C4B63_42g47 (DJ-1/PfpI domain-containing protein) in Trypanosoma cruzi

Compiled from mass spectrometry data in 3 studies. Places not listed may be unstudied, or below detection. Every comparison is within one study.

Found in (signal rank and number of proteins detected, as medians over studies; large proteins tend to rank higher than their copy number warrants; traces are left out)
• trypomastigotes: #59 of 2300 (1 study)
• cultured cells (Trypanosoma cruzi with Rattus norvegicus): #200 of 3100 (1 study)
• cultured cells: #350 of 3200 (1 study)

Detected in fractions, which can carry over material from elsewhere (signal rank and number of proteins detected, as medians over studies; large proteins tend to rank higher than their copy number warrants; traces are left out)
• cultured cells, soluble fraction: #570 of 2000 (1 study)

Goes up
• Trypanosoma cruzi Sylvio X10 amastigotes purified from infected H9-C2 cardiomyocyte cultures vs Trypanosoma cruzi Sylvio X10 epimastigotes from axenic culture | amastigotes vs epimastigotes | 1.5× (n=4)